## ATL3, Atlastin GTPase 3, Equus caballus

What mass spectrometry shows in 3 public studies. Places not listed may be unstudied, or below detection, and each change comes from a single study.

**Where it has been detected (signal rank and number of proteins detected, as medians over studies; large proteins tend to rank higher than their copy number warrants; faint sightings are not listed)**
myofibroblasts [rank 740 of 3200 (1 study)]
common digital extensor tendon [rank 1000 of 3800 (1 study)]
superficial digital flexor tendon [rank 1100 of 4600 (1 study)]
deep digital flexor tendon [rank 1100 of 3900 (1 study)]
right atrium [rank 2300 of 4800 (1 study)]
right ventricle [rank 2400 of 4600 (1 study)]
left atrium [rank 2500 of 4500 (1 study)]
left ventricle [rank 2700 of 4500 (1 study)]